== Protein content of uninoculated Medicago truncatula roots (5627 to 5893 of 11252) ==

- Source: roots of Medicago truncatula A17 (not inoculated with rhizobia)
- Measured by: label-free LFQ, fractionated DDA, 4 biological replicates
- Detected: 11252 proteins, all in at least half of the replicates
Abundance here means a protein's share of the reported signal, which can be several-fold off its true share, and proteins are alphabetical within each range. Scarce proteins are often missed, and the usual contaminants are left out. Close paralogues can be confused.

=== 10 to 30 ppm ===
11405950 (Phytochrome); 11406307 (Cytochrome P450 family 71 protein); 11406386 (DEAD-box ATP-dependent RNA helicase); 11406660 (Methyltransferase); 11407163 (Uncharacterized protein); 11407605 (Hydroxyproline-rich glycoprotein family protein); 11407971 (Putative aminoacyltransferase, E1 ubiquitin-activating enzyme); 11408135 (Paired amphipathic helix SIN3-like protein); 11408840 (Cleavage stimulation factor); 11408950 (Acyl-CoA N-acyltransferase (NAT) superfamily protein); 11409054 (O-acetyltransferase family protein); 11409101 (Transmembrane protein, putative); 11409358 (Pectate lyase); 11410042 (Root cap/late embryogenesis-like protein); 11410159 (Receptor-like kinase plant); 11410305 (GRAS family transcription factor); 11411203 (Chorismate synthase); 11411226 (Transmembrane protein, putative).
11411481 (Cobalamin biosynthesis protein); 11412333 (Histone-lysine N-methyltransferase); 11413285 (60 kDa inner membrane protein); 11413543 (Putative transcription factor Homobox-WOX family); 11414057 (Complex 1 LYR-like protein); 11414471 (Reticulon-like protein); 11415327 (Methylenetetrahydrofolate dehydrogenase); 11415492 (RINT-1/TIP-1 family protein); 11415596 (Putative signal recognition particle receptor, beta subunit, small GTPase superfamily, ARF type); 11415615 (Putative Rab-GTPase-TBC domain-containing protein); 11415955 (E3 ubiquitin-protein ligase UPL6); 11415976 (Peptidylprolyl isomerase); 11416017 (Cytochrome b5-like heme/steroid-binding domain protein); 11416084 (2-S globulin); 11419594 (Putative nucleotide-sugar transporter); 11420002 (DEAD-box ATP-dependent RNA helicase-like protein); 11420245 (Alpha-1,3/1,6-mannosyltransferase ALG2-like protein); 11420256 (Putative transcription factor WD40-like family).
11420295 (Hsp20/alpha crystallin family protein); 11420995 (Molecular chaperone Hsp40/DnaJ family protein); 11421021 (Myb/SANT-like DNA-binding domain protein); 11421441 (Receptor-like serine/threonine-protein kinase); 11421488 (Harpin-induced 1); 11422738 (LRR receptor-like kinase family protein); 11423837 (Ubiquitin carboxyl-terminal hydrolase); 11425266 (GRAS family transcription factor); 11425562 (Biotin/lipoyl attachment domain protein); 11426801 (Serine/threonine-protein phosphatase); 11427231 (Serine/Threonine kinase family protein); 11427341 (DDB1-and CUL4-associated factor-like protein); 11427353 (Kinase C-like zinc finger protein); 11427451 (Alkaline/neutral invertase); 11428585 (Glycosyltransferase); 11428684 (PfkB family carbohydrate kinase); 11428851 (DNA-binding bromodomain protein); 11429169 (Putative nucleotide-binding alpha-beta plait domain-containing protein).
11429686 (Peroxidase); 11429691 (Putative mitochondrial carrier protein); 11429910 (D-mannose-binding lectin protein, putative); 11430014 (Cytochrome C oxidase subunit 5b); 11430437 (50S ribosomal protein L17); 11431112 (Putative reduced growth phenotype protein); 11431121 (Paf1 complex component); 11431141 (Photosystem I reaction center subunit N); 11431495 (MAP kinase kinase kinase-like protein); 11431774 (Ubiquitin family protein); 11432171 (Transcription initiation factor TFIID subunit 10); 11432407 (F-box-like protein); 11433069 (2OG-Fe(II) oxygenase); 11433274 (Guanine nucleotide-binding protein subunit gamma 2); 11433508 (Lariat debranching enzyme); 11433605 (Organic solute transporter ostalpha protein); 11434770 (Putative small GTPase superfamily, P-loop containing nucleoside triphosphate hydrolase); 11434937 (RBR-type E3 ubiquitin transferase).
11435614 (Multi-copper oxidase-like protein); 11436118 (Methyltransferase); 11436384 (Putative transcription factor WD40-like family); 11436468 (Exosome complex exonuclease RRP46); 11436663 (Multidrug resistance protein ABC transporter family protein); 11436679 (Transmembrane protein, putative); 11437058 (BZIP family transcription factor); 11437173 (Plant/T32G24-2 protein); 11437771 (Actin-related protein 2/3 complex subunit 3); 11438066 (Cellulose synthase); 11439200 (Photosystem II stability/assembly factor HCF136); 11439952 (RNA cytidine acetyltransferase); 11440459 (Drug resistance transporter-like ABC domain protein); 11440476 (Glutamyl-tRNA(Gln) amidotransferase subunit A, chloroplastic/mitochondrial); 11441271 (Homeobox domain protein); 11441423 (Uncharacterized protein); 11441439 (Alkaline phytoceramidase); 11441585 (Putative G patch domain-containing protein).
11441644 (FkbM family methyltransferase); 11443260 (Heat shock protein DnaJ with TPR protein, putative); 11443506 (Putative Translin family); 11443629 (Cell growth defect factor-like protein); 11443665 (NAD/NADH kinase family protein); 11443951 (Cytochrome P450 family protein); 11444338 (Papain family cysteine protease); 11445049 (Oberon-like protein); 11445925 (Pectinesterase); 11446324 (Plant/F14N23-6 protein); 25480207 (BAG family molecular chaperone regulator-like protein); 25480361 (Transmembrane protein, putative); 25480789 (Heat shock protein 70 (HSP70)-interacting protein, putative); 25482868 (DNA-binding protein SMUBP-2); 25483065 (Ankyrin repeat 13C-B-like protein); 25483152 (Fe-S metabolism associated protein SufE); 25483511 (Uncharacterized protein); 25483684 (Embryo defective 2016 protein).
25483861 (50S ribosomal protein L11P); 25484200 (Photosystem II reaction center Psb28 protein); 25484392 (Cellulose synthase-like protein D3); 25485003 (Phosphatidylinositol-4-phosphate 5-kinase family protein); 25485127 (Serine/Threonine kinase); 25485481 (Reticulon-like protein); 25486439 (Integral membrane protein); 25486512 (Frigida interacting protein); 25486582 (Red-like protein amino-terminal region protein); 25486760 (3-ketoacyl-CoA synthase); 25487016 (Topoisomerase II-associated protein PAT1); 25487017 (Topoisomerase II-associated protein PAT1, putative); 25487125 (Cytochrome P450 family monooxygenase); 25487208 (Pmr5/Cas1p GDSL/SGNH-like acyl-esterase family protein); 25487511 (MORN domain protein); 25489165 (Putative magnesium-protoporphyrin IX monomethyl ester (Oxidative) cyclase); 25489512 (Putative peptidase C78, ubiquitin modifier-specific peptidase 1/ 2); 25489854 (Adenine/guanine permease AZG2-like protein).
25489857 (DNA polymerase); 25489904 (Putative target SNARE coiled-coil domain-containing protein); 25490204 (PfkB family carbohydrate kinase); 25490245 (Putative DNA helicase); 25490249 (Glyoxal oxidase amino-terminal protein); 25490447 (Flavonoid hydroxylase); 25490663 (HVA22-like protein); 25491145 (Carboxypeptidase); 25491180 (YGGT family protein); 25491339 (Putative transcription factor WD40-like family); 25491373 (Katanin p60 ATPase-containing subunit A1); 25491616 (Putative S-adenosyl-L-methionine-dependent methyltransferase); 25492457 (RNA ligase, putative); 25492685 (Putative HAUS augmin-like complex subunit 2); 25493191 (Double-stranded RNA-binding motif protein); 25493706 (PPR containing plant protein); 25493974 (DNA helicase); 25494125 (Carboxypeptidase).
25494266 (Putative tetraspanin/Peripherin); 25494748 (Phytochrome and flowering time regulatory protein); 25494804 (Phosphate-responsive 1 family protein); 25495171 (Protein farnesyltransferase subunit beta); 25495494 (Hexosyltransferase); 25495525 (Integral membrane HRF1 family protein); 25496191 (Putative UDP-glucuronosyl/UDP-glucosyltransferase); 25496570 (Transmembrane protein, putative); 25496682 (Dual-specificity kinase domain protein); 25496962 (ABC transporter B family protein); 25496966 (Cytochrome b5-like heme/steroid-binding domain protein); 25498706 (DUF740 family protein); 25498768 (Nucleotide-binding protein); 25499521 (Putative ribosomal protein S19/S15); 25499609 (Pectinesterase); 25499681 (Chitinase / Hevein / PR-4 / Wheatwin2); 25499996 (DUF247 domain protein); 25500617 (Starch synthase, chloroplastic/amyloplastic).
25500721 (Core histone H2A/H2B/H3/H4); 25500890 (Uncharacterized protein); 25501225 (Putative ribonuclease III); 25501313 (Xyloglucan endotransglucosylase/hydrolase); 25501567 (Mechanosensitive ion channel protein); 25501589 (Putative transcription factor WD40-like family); A0A072TMW6 (GPI transamidase component Gpi16 subunit-like protein); A0A072TQA4 (Phosphopantothenoylcysteine decarboxylase); A0A072TQP2 (Homogentisate 1,2-dioxygenase); A0A072TT08 (Cyclin-dependent kinase); A0A072TTN0 (Electron transport SCO1/SenC family protein, putative); A0A072U4T2 (Putative small GTPase superfamily, P-loop containing nucleoside triphosphate hydrolase); A0A072UB23 (Polynucleotide phosphatase/kinase); A0A072UGX7 (Nuclear matrix constituent-like protein, putative); A0A072ULX4 (Anaphase promoting complex subunit 2); A0A072UQ21 (Putative ubiquitinyl hydrolase 1 transcription factor C2H2 family); A0A072UQU2 (Transmembrane protein, putative); A0A072UR90 (RNA polymerase II C-terminal domain phosphatase-like).
A0A072UYT5 (Ribulose bisphosphate carboxylase/oxygenase activase); A0A072V662 (Cytochrome P450 family ent-kaurenoic acid oxidase); A0A072V8V0 (5-AMP-activated kinase-like protein, putative); A0A072V9E9 (Cytochrome P450 family 72 protein); A0A072VAJ3 (Subtilisin-like serine protease); A0A072VDP6 (Putative Smr domain-containing protein); A0A072VGM3 (CW-type zinc-finger protein); A0A072VJ38 (Carotenoid isomerase); A0A072VL83 (Putative TPM domain-containing protein); A0A072VPQ7 (GYF domain protein); A0A072VPU6 (Putative amino acid transporter, transmembrane domain-containing protein); A0A072VQ10 (RING-type E3 ubiquitin transferase); A0FK62 (Alfin-like transcription factor); A2Q3I4 (General substrate transporter); APY1 (Apyrase-like protein); B7FJR2 (Craniofacial development protein); G7I2P6 (Uncharacterized protein); G7I3J4 (AGC kinase).
G7IAE0 (Flap endonuclease 1); G7ICR6 (Putative oxidoreductase); G7IJ02 (Emsy amine-terminus (ENT)/plant tudor-like domain protein); G7ILF4 (S1/P1 nuclease family protein); G7IM96 (Putative coactivator CBP, KIX domain-containing protein); G7INU9 (Peroxidase); G7ITV3 (Cellulose synthase H1-like protein); G7IW36 (PTI1-like tyrosine-kinase); G7J0Q8 (Cinnamoyl-CoA reductase-like protein); G7J1D6 (Microtubule-associated TORTIFOLIA-like protein); G7J4V1 (FKBP12-interacting protein of 37 kDa-like protein, putative); G7J9Z4 (Protein YIPF); G7JBH8 (Zinc finger C-x8-C-x5-C-x3-H type protein, putative); G7JBP5 (Putative transcription factor WD40-like family); G7JCC0 (Putative Lunapark domain-containing protein); G7JCV7 (Mediator of RNA polymerase II transcription subunit 17); G7JGS6 (Cytochrome C oxidase, subunit VIb family protein); G7JGW1 (Eukaryotic translation initiation factor 3 subunit).
G7JT86 (Membrane fusion protein Use1); G7JXW7 (Carboxy-terminal region remorin); G7K2I6 (Peptidyl-prolyl cis-trans isomerase-like protein); G7K465 (LRR ribonuclease inhibitor domain protein); G7K600 (Non-specific serine/threonine protein kinase); G7KAG1 (Serine/Threonine-kinase SAPK1-like protein); G7KBX5 (Peroxisomal membrane carrier protein); G7KD14 (ATP-dependent RNA helicase, putative); G7KFH1 (CMP-sialic acid transporter, putative); G7KGD6 (UPF0183 plant-like protein); G7KJU8 (S-adenosyl-L-methionine-dependent methyltransferase); G7KSM9 (Glycoprotein family protein); G7KVE3 (Nudix hydrolase-like protein); G7KWG4 (Receptor-like kinase plant); G7KWT1 (Uncharacterized protein); G7L0M1 (Pescadillo homolog); G7LA57 (Armadillo/beta-catenin-like repeat protein); G7LBT1 (Putative oxidoreductase).
G7LER6 (ADP-ribosylation factor-like protein A1D); G7LJD3 (EF hand calcium-binding family protein); G7ZYN1 (DEAD-box ATP-dependent RNA helicase); G8A1N0 (NAD-dependent protein deacylase); MTR_0058s0010 (Uncharacterized protein); MTR_0206s0010 (Uncharacterized protein); MTR_0475s0020 (UDP-glycosyltransferase superfamily protein); MTR_1g015770 (S-adenosyl-L-methionine-dependent methyltransferase); MTR_1g086050 (Protein translocase subunit SecA); MTR_1g099280 (ABC transporter-like family-protein); MTR_2g006570 (Serine hydroxymethyltransferase); MTR_2g062610 (Carboxyl-terminal peptidase); MTR_2g083420 (UDP-glucosyltransferase family protein); MTR_2g085135 (NAD(P)-linked oxidoreductase superfamily protein, putative); MTR_2g102430 (BRCT domain DNA repair protein); MTR_3g035660 (Ribosomal protein S7); MTR_3g109620 (Transcriptional regulatory plant protein, putative); MTR_3g116130 (Putative nucleotide-binding alpha-beta plait domain-containing protein).
MTR_3g463610 (Acetyltransferase (GNAT) domain protein); MTR_3g465570 (LRR and ubiquitin-like domain plant-like protein); MTR_4g011450 (U5 small nuclear ribonucleoprotein 200 kDa helicase); MTR_4g057190 (Transmembrane protein, putative); MTR_4g068270 (Orn/lys/arg decarboxylase major region protein); MTR_4g071090 (DNA helicase); MTR_4g081120 (Ribosomal protein S13P/S18e); MTR_4g081410 (Formin-like protein); MTR_5g092870 (Syntaxin protein); MTR_6g083020 (Wall-associated kinase-like protein); MTR_7g022400 (Putative ribosomal protein L10P); MTR_7g096020 (Guanylate-binding family protein); MTR_8g066330 (PIG-X/PBN1 family protein); Q2MGS0 (GPI mannosyltransferase 2); sqp2 (Putative squalene monooxygenase).